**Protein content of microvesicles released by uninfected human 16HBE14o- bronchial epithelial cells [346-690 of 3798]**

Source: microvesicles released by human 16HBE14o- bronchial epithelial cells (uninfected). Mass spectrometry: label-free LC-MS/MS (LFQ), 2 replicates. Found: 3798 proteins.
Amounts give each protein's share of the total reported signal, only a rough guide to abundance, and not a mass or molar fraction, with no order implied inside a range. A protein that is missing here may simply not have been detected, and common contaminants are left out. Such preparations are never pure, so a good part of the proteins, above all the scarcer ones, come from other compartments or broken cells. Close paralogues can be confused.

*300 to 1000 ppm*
symbol	name
ACADVL	Very long-chain specific acyl-CoA dehydrogenase, mitochondrial
ACTN1	Alpha-actinin-1
ACTR3	Actin-related protein 3
ANP32E	Acidic leucine-rich nuclear phosphoprotein 32 family member E
ANXA5	Annexin A5
ATIC	Bifunctional purine biosynthesis protein ATIC
ATP5F1C	ATP synthase F(1) complex subunit gamma, mitochondrial
ATP5ME	ATP synthase F(0) complex subunit e, mitochondrial
ATP5PD	ATP synthase peripheral stalk subunit d, mitochondrial
ATP5PO	ATP synthase peripheral stalk subunit OSCP, mitochondrial
BCAP31	B-cell receptor-associated protein 31
BLVRB	Flavin reductase (NADPH)
BOLA2	BolA-like protein 2
CACYBP	Calcyclin-binding protein
CALU	Calumenin
CAPN1	Calpain-1 catalytic subunit
CAPNS1	Calpain small subunit 1
CAPZA1	F-actin-capping protein subunit alpha-1
CAPZA2	F-actin-capping protein subunit alpha-2
CAPZB	F-actin-capping protein subunit beta
CARHSP1	Calcium-regulated heat-stable protein 1
CAVIN1	Caveolae-associated protein 1
CBX3	Chromobox protein homolog 3
CCDC47	PAT complex subunit CCDC47
CDK1	Cyclin-dependent kinase 1
CHCHD3	MICOS complex subunit MIC19
CISD2	CDGSH iron-sulfur domain-containing protein 2
CIT	Citron Rho-interacting kinase
CNBP	CCHC-type zinc finger nucleic acid binding protein
COMT	Catechol O-methyltransferase
COTL1	Coactosin-like protein
CPNE1	Copine-1
CSE1L	Exportin-2
CTNND1	Catenin delta-1
CTPS1	CTP synthase 1
CYB5R1	NADH-cytochrome b5 reductase 1
CYC1	Cytochrome c1, heme protein, mitochondrial
DDOST	Dolichyl-diphosphooligosaccharide--protein glycosyltransferase 48 kDa subunit
DDX21	Nucleolar RNA helicase 2
DHCR7	7-dehydrocholesterol reductase
DLD	Dihydrolipoyl dehydrogenase, mitochondrial
DLST	Dihydrolipoyllysine-residue succinyltransferase component of 2-oxoglutarate dehydrogenase complex, mitochondrial
DNAJA1	DnaJ homolog subfamily A member 1
DNAJA2	DnaJ homolog subfamily A member 2
EBP	3-beta-hydroxysteroid-Delta(8),Delta(7)-isomerase
ECHS1	Enoyl-CoA hydratase, mitochondrial
EHD1	EH domain-containing protein 1
EIF2S1	Eukaryotic translation initiation factor 2 subunit 1
EIF4A3	Eukaryotic initiation factor 4A-III
EIF4G1	Eukaryotic translation initiation factor 4 gamma 1
ELOB	Elongin-B
ERO1A	ERO1-like protein alpha
ERP29	Endoplasmic reticulum resident protein 29
ERP44	Endoplasmic reticulum resident protein 44
FBL	rRNA 2'-O-methyltransferase fibrillarin
FH	Fumarate hydratase, mitochondrial
FKBP2	Peptidyl-prolyl cis-trans isomerase FKBP2
FKBP4	Peptidyl-prolyl cis-trans isomerase FKBP4
FUS	RNA-binding protein FUS
GART	Trifunctional purine biosynthetic protein adenosine-3
GFPT1	Glutamine--fructose-6-phosphate aminotransferase [isomerizing] 1
GNAI2	Guanine nucleotide-binding protein G(i) subunit alpha-2
GOT2	Aspartate aminotransferase, mitochondrial
GSN	Gelsolin
HINT1	Adenosine 5'-monophosphoramidase HINT1
HSPH1	Heat shock protein 105 kDa
HYOU1	Hypoxia up-regulated protein 1
IDH3A	Isocitrate dehydrogenase [NAD] subunit alpha, mitochondrial
IGF2BP1	Insulin-like growth factor 2 mRNA-binding protein 1
IQGAP1	Ras GTPase-activating-like protein IQGAP1
KHDRBS1	KH domain-containing, RNA-binding, signal transduction-associated protein 1
KPNA2	Importin subunit alpha-1
KPNA6	Importin subunit alpha-7
LAMP1	Lysosome-associated membrane glycoprotein 1
LASP1	LIM and SH3 domain protein 1
LMAN2	Vesicular integral-membrane protein VIP36
LMNB1	Lamin-B1
LRPPRC	Leucine-rich PPR motif-containing protein, mitochondrial
MCM4	DNA replication licensing factor MCM4
MCM7	DNA replication licensing factor MCM7
MGST3	Glutathione S-transferase 3, mitochondrial
MIF	Macrophage migration inhibitory factor
MRPS16	Small ribosomal subunit protein bS16m
MTHFD1	C-1-tetrahydrofolate synthase, cytoplasmic
MTPN	Myotrophin
MYOF	Myoferlin
NAA50	N-alpha-acetyltransferase 50
NAP1L1	Nucleosome assembly protein 1-like 1
PAICS	Bifunctional phosphoribosylaminoimidazole carboxylase/phosphoribosylaminoimidazole succinocarboxamide synthetase
PFKP	ATP-dependent 6-phosphofructokinase, platelet type
PHGDH	D-3-phosphoglycerate dehydrogenase
PLP2	Proteolipid protein 2
POTEE/POTEF/POTEI	POTE ankyrin domain family member E
PPA1	Inorganic pyrophosphatase
PPP1CA	Serine/threonine-protein phosphatase PP1-alpha catalytic subunit
PRKAG1	5'-AMP-activated protein kinase subunit gamma-1
PRMT1	Protein arginine N-methyltransferase 1
PRPF19	Pre-mRNA-processing factor 19
PSAP	Prosaposin
PSMC1	26S proteasome regulatory subunit 4
PSMC2	26S proteasome regulatory subunit 7
PSMC6	26S proteasome regulatory subunit 10B
PTBP1	Polypyrimidine tract-binding protein 1
RAB14	Ras-related protein Rab-14
RAB2A	Ras-related protein Rab-2A
RAB7A	Ras-related protein Rab-7a
RAB8A	Ras-related protein Rab-8A
RAC1/RAC3	Ras-related C3 botulinum toxin substrate 1
RALY	RNA-binding protein Raly
RAP1B/RAP1BL	Ras-related protein Rap-1b
RBMX/RBMXL1	RNA-binding motif protein, X chromosome
RPL29	Large ribosomal subunit protein eL29
RPL37A	Large ribosomal subunit protein eL43
RPL38	Large ribosomal subunit protein eL38
RUVBL2	RuvB-like 2
S100A16	Protein S100-A16
SEC22B	Vesicle-trafficking protein SEC22b
SERBP1	SERPINE1 mRNA-binding protein 1
SET	Protein SET
SLC25A11	Mitochondrial 2-oxoglutarate/malate carrier protein
SLC25A24	Mitochondrial adenyl nucleotide antiporter SLC25A24
SLC3A2	Amino acid transporter heavy chain SLC3A2
SNRPD1	Small nuclear ribonucleoprotein Sm D1
SNRPD2	Small nuclear ribonucleoprotein Sm D2
SNRPF	Small nuclear ribonucleoprotein F
SNRPN/SNRPB	Small nuclear ribonucleoprotein-associated protein N
SPCS1	Signal peptidase complex subunit 1
SPCS3	Signal peptidase complex subunit 3
SQOR	Sulfide:quinone oxidoreductase, mitochondrial
SSR1	Translocon-associated protein subunit alpha
SSR4	Translocon-associated protein subunit delta
ST13/ST13P5/ST13P4	Hsc70-interacting protein
SYNCRIP	Heterogeneous nuclear ribonucleoprotein Q
THBS1	Thrombospondin-1
TMED2	Transmembrane emp24 domain-containing protein 2
TMED7	Transmembrane emp24 domain-containing protein 7
TMEM33	Transmembrane protein 33
TMSB4X	Thymosin beta-4
TOMM40	Mitochondrial import receptor subunit TOM40 homolog
TPM2	Tropomyosin beta chain
TPM4	Tropomyosin alpha-4 chain
TRAP1	Heat shock protein 75 kDa, mitochondrial
TUBB6	Tubulin beta-6 chain
U2AF1	Splicing factor U2AF 35 kDa subunit
U2AF2	Splicing factor U2AF 65 kDa subunit
UQCRH	Cytochrome b-c1 complex subunit 6, mitochondrial
VAPA	Vesicle-associated membrane protein-associated protein A
XRCC5	X-ray repair cross-complementing protein 5
YBX1	Y-box-binding protein 1

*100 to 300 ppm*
gene_name	protein
A0A1W2PNV4	Actin-related protein 2/3 complex subunit 1A
AARS1	Alanine--tRNA ligase, cytoplasmic
ABCE1	ATP-binding cassette sub-family E member 1
ACLY	ATP-citrate synthase
ACO2	Aconitate hydratase, mitochondrial
ACOT7	Cytosolic acyl coenzyme A thioester hydrolase
ACP1	Low molecular weight phosphotyrosine protein phosphatase
ACSL3	Fatty acid CoA ligase Acsl3
ADH5	Alcohol dehydrogenase class-3
ADK	Adenosine kinase
AHNAK	Neuroblast differentiation-associated protein AHNAK
ALDH18A1	Delta-1-pyrroline-5-carboxylate synthase
ALDH7A1	Alpha-aminoadipic semialdehyde dehydrogenase
ANXA11	Annexin A11
ANXA8	Annexin A8
APMAP	Adipocyte plasma membrane-associated protein
APOE	Apolipoprotein E
ARHGDIA	Rho GDP-dissociation inhibitor 1
ASPH	Aspartyl/asparaginyl beta-hydroxylase
ATAD3A	ATPase family AAA domain-containing protein 3A
ATL3	Atlastin-3
ATP5MK	ATP synthase F(0) complex subunit k, mitochondrial
ATP5PF	ATP synthase peripheral stalk subunit F6, mitochondrial
B4DLN1	Mitochondrial dicarboxylate carrier
BSG	Basigin
CAP1	Adenylyl cyclase-associated protein 1
CAPN2	Calpain-2 catalytic subunit
CD59	CD59 glycoprotein
CHORDC1	Cysteine and histidine-rich domain-containing protein 1
CKAP4	Cytoskeleton-associated protein 4
CLIC3	Chloride intracellular channel protein 3
CNPY2	Protein canopy homolog 2
COPG1	Coatomer subunit gamma-1
CORO1B	Coronin-1B
COX6B1	Cytochrome c oxidase subunit 6B1
CPNE3	Copine-3
CTBP1	C-terminal-binding protein 1
CTNNA1	Catenin alpha-1
CTSC	Dipeptidyl peptidase 1
CTSD	Cathepsin D
CYB5R3	NADH-cytochrome b5 reductase 3
CYBA	Cytochrome b-245 light chain
DAD1	Dolichyl-diphosphooligosaccharide--protein glycosyltransferase subunit DAD1
DARS1	Aspartate--tRNA ligase, cytoplasmic
DAZAP1	DAZ-associated protein 1
DDX17	Probable ATP-dependent RNA helicase DDX17
DDX39A	ATP-dependent RNA helicase DDX39A
DHX15	ATP-dependent RNA helicase DHX15
DPYSL2	Dihydropyrimidinase-related protein 2
DTYMK	Thymidylate kinase
DYNC1H1	Cytoplasmic dynein 1 heavy chain 1
EDC4	Enhancer of mRNA-decapping protein 4
EIF2S2	Eukaryotic translation initiation factor 2 subunit 2
EIF5	Eukaryotic translation initiation factor 5
EIF6	Eukaryotic translation initiation factor 6
ELOC	Elongin-C
EPRS1	Bifunctional glutamate/proline--tRNA ligase
ERCC6L	DNA excision repair protein ERCC-6-like
ERLIN2	Erlin-2
ETFA	Electron transfer flavoprotein subunit alpha, mitochondrial
ETFB	Electron transfer flavoprotein subunit beta
ETHE1	Persulfide dioxygenase ETHE1, mitochondrial
FDPS	Farnesyl pyrophosphate synthase
FEN1	Flap endonuclease 1
FN1	Fibronectin
FSCN1	Fascin
G6PD	Glucose-6-phosphate 1-dehydrogenase
GOPC	Golgi-associated PDZ and coiled-coil motif-containing protein
GPD2	Glycerol-3-phosphate dehydrogenase, mitochondrial
GRHPR	Glyoxylate reductase/hydroxypyruvate reductase
GRPEL1	GrpE protein homolog 1, mitochondrial
GSPT1	Eukaryotic peptide chain release factor GTP-binding subunit ERF3A
GSTK1	Glutathione S-transferase kappa 1
H1-10	Histone H1.10
HACD3	Very-long-chain (3R)-3-hydroxyacyl-CoA dehydratase 3
HMGN1	Non-histone chromosomal protein HMG-14
HNRNPA0	Heterogeneous nuclear ribonucleoprotein A0
HNRNPUL2	Heterogeneous nuclear ribonucleoprotein U-like protein 2
HSD17B4	Peroxisomal multifunctional enzyme type 2
IDH2	Isocitrate dehydrogenase [NADP], mitochondrial
IFIT3	Interferon-induced protein with tetratricopeptide repeats 3
IMPDH2	Inosine-5'-monophosphate dehydrogenase 2
ITGA2	Integrin alpha-2
ITGB1	Integrin beta-1
ITGB6	Integrin beta-6
JUP	Junction plakoglobin
KHSRP	Far upstream element-binding protein 2
KIF23	Kinesin-like protein KIF23
LETM1	Mitochondrial proton/calcium exchanger protein
LMAN1	Protein ERGIC-53
LONP1	Lon protease homolog, mitochondrial
LRRC8D	Volume-regulated anion channel subunit LRRC8D
LYPLA1	Acyl-protein thioesterase 1
MAPRE1	Microtubule-associated protein RP/EB family member 1
MBOAT7	Membrane-bound acylglycerophosphatidylinositol O-acyltransferase MBOAT7
MCM2	DNA replication licensing factor MCM2
MCM3	DNA replication licensing factor MCM3
MCM5	DNA replication licensing factor MCM5
MYO1B	Unconventional myosin-Ib
MYO1C	Unconventional myosin-Ic
NAA10	N-alpha-acetyltransferase 10
NACA	Nascent polypeptide-associated complex subunit alpha
NDUFB10	NADH dehydrogenase [ubiquinone] 1 beta subcomplex subunit 10
NDUFB11	NADH dehydrogenase [ubiquinone] 1 beta subcomplex subunit 11, mitochondrial
NDUFS1	NADH-ubiquinone oxidoreductase 75 kDa subunit, mitochondrial
NOP56	Nucleolar protein 56
NPEPPS	Puromycin-sensitive aminopeptidase
NQO1	NAD(P)H dehydrogenase [quinone] 1
NSDHL	Sterol-4-alpha-carboxylate 3-dehydrogenase, decarboxylating
OLA1	Obg-like ATPase 1
OTUB1	Ubiquitin thioesterase OTUB1
PARK7	Parkinson disease protein 7
PARN	Poly(A)-specific ribonuclease PARN
PCMT1	Protein-L-isoaspartate(D-aspartate) O-methyltransferase
PDXK	Pyridoxal kinase
PGAM1	Phosphoglycerate mutase 1
PGAM5	Serine/threonine-protein phosphatase PGAM5, mitochondrial
PLGRKT	Plasminogen receptor (KT)
PODXL	Podocalyxin
PPA2	Inorganic pyrophosphatase 2, mitochondrial
PPP1CB	Serine/threonine-protein phosphatase PP1-beta catalytic subunit
PPP2CA	Serine/threonine-protein phosphatase 2A catalytic subunit alpha isoform
PRPS2	Ribose-phosphate pyrophosphokinase 2
PSIP1	PC4 and SFRS1-interacting protein
PSMA5	Proteasome subunit alpha type-5
PSMA7	Proteasome subunit alpha type-7
PSMC3	26S proteasome regulatory subunit 6A
PSMD1	26S proteasome non-ATPase regulatory subunit 1
PSMD14	26S proteasome non-ATPase regulatory subunit 14
PSMD3	26S proteasome non-ATPase regulatory subunit 3
PSMD4	26S proteasome non-ATPase regulatory subunit 4
PSMD6	26S proteasome non-ATPase regulatory subunit 6
PSME2	Proteasome activator complex subunit 2
PTMA	Prothymosin alpha
PTPN1	Tyrosine-protein phosphatase non-receptor type 1
RAD23B	UV excision repair protein RAD23 homolog B
RALB	Ras-related protein Ral-B
RARS1	Arginine--tRNA ligase, cytoplasmic
RBM14	RNA-binding protein 14
RBM39	RNA-binding protein 39
RCC1	Regulator of chromosome condensation
RPS15	Small ribosomal subunit protein uS19
RPS17	Small ribosomal subunit protein eS17
RPS19	Small ribosomal subunit protein eS19
RPS21	Small ribosomal subunit protein eS21
RPS28	Small ribosomal subunit protein eS28
RTCB	RNA-splicing ligase RtcB homolog
RUVBL1	RuvB-like 1
SCP2	Sterol carrier protein 2
SDF2L1	Stromal cell-derived factor 2-like protein 1
SDHA	Succinate dehydrogenase [ubiquinone] flavoprotein subunit, mitochondrial
SEC11A	Signal peptidase complex catalytic subunit SEC11A
SEC23B	Protein transport protein Sec23B
SEPTIN2	Septin-2
SFXN3	Sideroflexin-3
SLC25A1	Tricarboxylate transport protein, mitochondrial
SLC25A13	Electrogenic aspartate/glutamate antiporter SLC25A13, mitochondrial
SMC1A	Structural maintenance of chromosomes protein 1A
SMCHD1	Structural maintenance of chromosomes flexible hinge domain-containing protein 1
SND1	Staphylococcal nuclease domain-containing protein 1
SNRNP200	U5 small nuclear ribonucleoprotein 200 kDa helicase
SNRPC	U1 small nuclear ribonucleoprotein C
SNRPE	Small nuclear ribonucleoprotein E
SPCS2	Signal peptidase complex subunit 2
SRPRB	Signal recognition particle receptor subunit beta
SRSF2	Serine/arginine-rich splicing factor 2
STRAP	Serine-threonine kinase receptor-associated protein
SUB1	Activated RNA polymerase II transcriptional coactivator p15
SUCLG1	Succinate--CoA ligase [ADP/GDP-forming] subunit alpha, mitochondrial
SUN1	SUN domain-containing protein 1
SURF4	Surfeit locus protein 4
TAPBP	Tapasin
TARDBP	TAR DNA-binding protein 43
TES	Testin
TFG	Protein TFG
TLN1	Talin-1
TM9SF2	Transmembrane 9 superfamily member 2
TM9SF3	Transmembrane 9 superfamily member 3
TMEM109	Voltage-gated monoatomic cation channel TMEM109
TMOD3	Tropomodulin-3
TMPO	Lamina-associated polypeptide 2, isoform alpha
TNPO1	Transportin-1
TOMM22	Mitochondrial import receptor subunit TOM22 homolog
TOP1	DNA topoisomerase 1
TP53	Cellular tumor antigen p53
TPD52L2	Tumor protein D54
TPM1	Tropomyosin alpha-1 chain
TRA2B	Transformer-2 protein homolog beta
TXNDC5	Thioredoxin domain-containing protein 5
UBA6	Ubiquitin-like modifier-activating enzyme 6
UQCRB	Cytochrome b-c1 complex subunit 7
UQCRFS1/UQCRFS1P1	Cytochrome b-c1 complex subunit Rieske, mitochondrial
VAPB	Vesicle-associated membrane protein-associated protein B/C
VPS35	Vacuolar protein sorting-associated protein 35
YARS1	Tyrosine--tRNA ligase, cytoplasmic
YWHAG	14-3-3 protein gamma